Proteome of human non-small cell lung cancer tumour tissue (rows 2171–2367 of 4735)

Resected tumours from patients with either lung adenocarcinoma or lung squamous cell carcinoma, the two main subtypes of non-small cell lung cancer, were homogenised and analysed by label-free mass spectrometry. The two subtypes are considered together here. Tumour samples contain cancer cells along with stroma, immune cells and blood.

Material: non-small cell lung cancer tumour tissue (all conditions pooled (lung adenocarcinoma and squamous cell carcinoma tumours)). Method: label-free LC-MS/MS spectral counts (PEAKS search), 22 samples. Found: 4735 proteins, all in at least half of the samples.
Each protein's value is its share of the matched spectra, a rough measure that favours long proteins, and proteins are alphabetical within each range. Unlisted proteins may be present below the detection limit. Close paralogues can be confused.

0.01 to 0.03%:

| Gene | Protein |
| --- | --- |
| ABI3BP | Target of Nesh-SH3 |
| ABRACL | Costars family protein ABRACL |
| ACTR10 | Actin-related protein 10 |
| AGER | Advanced glycosylation end product-specific receptor |
| AGO1 | Protein argonaute-1 |
| AHCYL2 | Adenosylhomocysteinase 3 |
| ALDH4A1 | Delta-1-pyrroline-5-carboxylate dehydrogenase, mitochondrial |
| APBB1IP | Amyloid beta A4 precursor protein-binding family B member 1-interacting protein |
| AQR | RNA helicase aquarius |
| ARF3/ARF1 | ADP-ribosylation factor 3 |
| ARF5 | ADP-ribosylation factor 5 |
| ARL8B | ADP-ribosylation factor-like protein 8B |
| ARMC10 | Armadillo repeat-containing protein 10 |
| ARSA | Arylsulfatase A |
| ATG3 | Ubiquitin-like-conjugating enzyme ATG3 |
| BCAT1 | Branched-chain-amino-acid aminotransferase, cytosolic |
| BZW2 | eIF5-mimic protein 1 |
| CA3 | Carbonic anhydrase 3 |
| CARM1 | Histone-arginine methyltransferase CARM1 |
| CASP8 | Caspase-8 |
| CEP170 | Centrosomal protein of 170 kDa |
| CFD | Complement factor D |
| CHCHD3 | MICOS complex subunit MIC19 |
| CHI3L1 | Chitinase-3-like protein 1 |
| CHID1 | Chitinase domain-containing protein 1 |
| CLPTM1L | Lipid scramblase CLPTM1L |
| CLUH | Clustered mitochondria protein homolog |
| COASY | Bifunctional coenzyme A synthase |
| COG2 | Conserved oligomeric Golgi complex subunit 2 |
| COL5A1 | Collagen alpha-1(V) chain |
| COMP | Cartilage oligomeric matrix protein |
| COPZ1 | Coatomer subunit zeta-1 |
| CPD | Carboxypeptidase D |
| CPSF2 | Cleavage and polyadenylation specificity factor subunit 2 |
| CPVL | Probable serine carboxypeptidase CPVL |
| CSTF1 | Cleavage stimulation factor subunit 1 |
| CTSA | Lysosomal protective protein |
| CTSS | Cathepsin S |
| CUL4B | Cullin-4B |
| DBI | Acyl-CoA-binding protein |
| DENR | Density-regulated protein |
| DHRS1 | Dehydrogenase/reductase SDR family member 1 |
| DOCK7 | Dedicator of cytokinesis protein 7 |
| DUT | Deoxyuridine 5'-triphosphate nucleotidohydrolase, mitochondrial |
| DYNLL1 | Dynein light chain 1, cytoplasmic |
| ELP1 | Elongator complex protein 1 |
| EPN1 | Epsin-1 |
| ERC1 | ELKS/Rab6-interacting/CAST family member 1 |
| EXOC5 | Exocyst complex component 5 |
| F12 | Coagulation factor XII |
| FKBP11 | Peptidyl-prolyl cis-trans isomerase FKBP11 |
| FLAD1 | FAD synthase |
| FYCO1 | FYVE and coiled-coil domain-containing protein 1 |
| GIT1 | ARF GTPase-activating protein GIT1 |
| GLYR1 | Cytokine-like nuclear factor N-PAC |
| GMFB | Glia maturation factor beta |
| GNA11 | Guanine nucleotide-binding protein subunit alpha-11 |
| GNS | N-acetylglucosamine-6-sulfatase |
| GSTM1 | Glutathione S-transferase Mu 1 |
| GUK1 | Guanylate kinase |
| HBS1L | HBS1-like protein |
| HGS | Hepatocyte growth factor-regulated tyrosine kinase substrate |
| HSPA2 | Heat shock-related 70 kDa protein 2 |
| ITGA3 | Integrin alpha-3 |
| JCHAIN | Immunoglobulin J chain |
| LAMA3 | Laminin subunit alpha-3 |
| LAMP2 | Lysosome-associated membrane glycoprotein 2 |
| LBR | Delta(14)-sterol reductase LBR |
| LEMD2 | LEM domain-containing protein 2 |
| LIG3 | DNA ligase 3 |
| LPXN | Leupaxin |
| LSM4 | U6 snRNA-associated Sm-like protein LSm4 |
| LSS | Lanosterol synthase |
| LUC7L3 | Luc7-like protein 3 |
| MAPK13/MAPK12 | Mitogen-activated protein kinase 13 |
| MARCKSL1 | MARCKS-related protein |
| MBOAT7 | Membrane-bound acylglycerophosphatidylinositol O-acyltransferase MBOAT7 |
| MGLL | Monoglyceride lipase |
| MRE11 | Double-strand break repair protein MRE11 |
| MTCH1 | Mitochondrial carrier homolog 1 |
| MUC1 | Mucin-1 |
| NIF3L1 | NIF3-like protein 1 |
| NRAS | GTPase NRas |
| NUBP1 | Cytosolic Fe-S cluster assembly factor NUBP1 |
| NUP50 | Nuclear pore complex protein Nup50 |
| OCIAD1 | OCIA domain-containing protein 1 |
| ORM2 | Alpha-1-acid glycoprotein 2 |
| OXR1 | Oxidation resistance protein 1 |
| PAPOLA | Poly(A) polymerase alpha |
| PEX14 | Peroxisomal membrane protein PEX14 |
| PFDN2 | Prefoldin subunit 2 |
| PFDN6 | Prefoldin subunit 6 |
| PI4KA | Phosphatidylinositol 4-kinase alpha |
| PIK3R4 | Phosphoinositide 3-kinase regulatory subunit 4 |
| PIN1 | Peptidyl-prolyl cis-trans isomerase NIMA-interacting 1 |
| PPIL3 | Peptidyl-prolyl cis-trans isomerase-like 3 |
| PPM1B | Protein phosphatase 1B |
| PPP1R14B | Protein phosphatase 1 regulatory subunit 14B |
| PPP1R8 | Nuclear inhibitor of protein phosphatase 1 |
| PPP4C | Serine/threonine-protein phosphatase 4 catalytic subunit |
| PSMB6 | Proteasome subunit beta type-6 |
| PSPC1 | Paraspeckle component 1 |
| RAB35 | Ras-related protein Rab-35 |
| RAB8A | Ras-related protein Rab-8A |
| RABGAP1 | Rab GTPase-activating protein 1 |
| RAP1BL/RAP1B | Ras-related protein Rap-1b-like protein |
| RBM10 | RNA-binding protein 10 |
| RELA | Transcription factor p65 |
| RNASET2 | Ribonuclease T2 |
| RPA3 | Replication protein A 14 kDa subunit |
| RPRD2 | Regulation of nuclear pre-mRNA domain-containing protein 2 |
| RPS15 | Small ribosomal subunit protein uS19 |
| RPS19 | Small ribosomal subunit protein eS19 |
| RPS26 | Small ribosomal subunit protein eS26 |
| RPS9 | Small ribosomal subunit protein uS4 |
| SCAMP2 | Secretory carrier-associated membrane protein 2 |
| SHMT1 | Serine hydroxymethyltransferase, cytosolic |
| SIN3A | Paired amphipathic helix protein Sin3a |
| SLIRP | SRA stem-loop-interacting RNA-binding protein, mitochondrial |
| SMARCE1 | SWI/SNF-related matrix-associated actin-dependent regulator of chromatin subfamily E member 1 |
| SOD3 | Extracellular superoxide dismutase [Cu-Zn] |
| SRC | Proto-oncogene tyrosine-protein kinase Src |
| SRP14 | Signal recognition particle 14 kDa protein |
| SRSF7 | Serine/arginine-rich splicing factor 7 |
| SSH3 | Protein phosphatase Slingshot homolog 3 |
| STAM2 | Signal transducing adapter molecule 2 |
| STX5 | Syntaxin-5 |
| SURF4 | Surfeit locus protein 4 |
| SYPL1 | Synaptophysin-like protein 1 |
| TARDBP | TAR DNA-binding protein 43 |
| TBC1D15 | TBC1 domain family member 15 |
| TBC1D5 | TBC1 domain family member 5 |
| TCEA1 | Transcription elongation factor A protein 1 |
| TIAL1 | Nucleolysin TIAR |
| TMEM205 | Transmembrane protein 205 |
| TMTC3 | Protein O-mannosyl-transferase TMTC3 |
| TOR1AIP2 | Torsin-1A-interacting protein 2 |
| TPPP3 | Tubulin polymerization-promoting protein family member 3 |
| TRA2A | Transformer-2 protein homolog alpha |
| TRIM2 | Tripartite motif-containing protein 2 |
| TRIP10 | Cdc42-interacting protein 4 |
| TRMT112 | Multifunctional methyltransferase subunit TRM112-like protein |
| TSFM | Elongation factor Ts, mitochondrial |
| U2SURP | U2 snRNP-associated SURP motif-containing protein |
| UBE2L6 | Ubiquitin/ISG15-conjugating enzyme E2 L6 |
| UBE2V2 | Ubiquitin-conjugating enzyme E2 variant 2 |
| UFSP2 | Ufm1-specific protease 2 |
| UQCRB | Cytochrome b-c1 complex subunit 7 |
| VAMP2 | Vesicle-associated membrane protein 2 |
| VPS36 | Vacuolar protein-sorting-associated protein 36 |
| WDR44 | WD repeat-containing protein 44 |
| XPO5 | Exportin-5 |
| YAP1 | Transcriptional coactivator YAP1 |
| YLPM1 | YLP motif-containing protein 1 |
| ZNF185 | Zinc finger protein 185 |

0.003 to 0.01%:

| Gene name | Description |
| --- | --- |
| ASCC3 | Activating signal cointegrator 1 complex subunit 3 |
| CAPS | Calcyphosin |
| CD93 | Complement component C1q receptor |
| CHERP | Calcium homeostasis endoplasmic reticulum protein |
| CIRBP | Cold-inducible RNA-binding protein |
| DOCK10 | Dedicator of cytokinesis protein 10 |
| DYNLL2 | Dynein light chain 2, cytoplasmic |
| EPB42 | Protein 4.2 |
| FAM162A | Protein FAM162A |
| GABPA | GA-binding protein alpha chain |
| GBP4 | Guanylate-binding protein 4 |
| GCDH | Glutaryl-CoA dehydrogenase, mitochondrial |
| GIGYF2 | GRB10-interacting GYF protein 2 |
| GM2A | Ganglioside GM2 activator |
| GNG12 | Guanine nucleotide-binding protein G(I)/G(S)/G(O) subunit gamma-12 |
| GOLGA4 | Golgin subfamily A member 4 |
| ITPR1 | Inositol 1,4,5-trisphosphate-gated calcium channel ITPR1 |
| LRCH4 | Leucine-rich repeat and calponin homology domain-containing protein 4 |
| NAGLU | Alpha-N-acetylglucosaminidase |
| NT5C | 5'(3')-deoxyribonucleotidase, cytosolic type |
| NXN | Nucleoredoxin |
| PAIP1 | Polyadenylate-binding protein-interacting protein 1 |
| PCYT1A/PCYT1B | Choline-phosphate cytidylyltransferase A |
| PPCS | Phosphopantothenate--cysteine ligase |
| PSMB9 | Proteasome subunit beta type-9 |
| PTRHD1 | Putative peptidyl-tRNA hydrolase PTRHD1 |
| PURB | Transcriptional regulator protein Pur-beta |
| RAD21 | Double-strand-break repair protein rad21 homolog |
| RBMX | RNA-binding motif protein, X chromosome |
| RPL13A | Large ribosomal subunit protein uL13 |
| RPL18 | Large ribosomal subunit protein eL18 |
| RSL1D1 | Ribosomal L1 domain-containing protein 1 |
| SARG | Specifically androgen-regulated gene protein |
| SF3B6 | Splicing factor 3B subunit 6 |
| SHC1 | SHC-transforming protein 1 |
| SLC27A1 | Long-chain fatty acid transport protein 1 |
| SMAP2 | Stromal membrane-associated protein 2 |
| SPATS2L | SPATS2-like protein |
| STX4 | Syntaxin-4 |
| TAF15 | TATA-binding protein-associated factor 2N |
| TOMM34 | Mitochondrial import receptor subunit TOM34 |
| TXN2 | Thioredoxin, mitochondrial |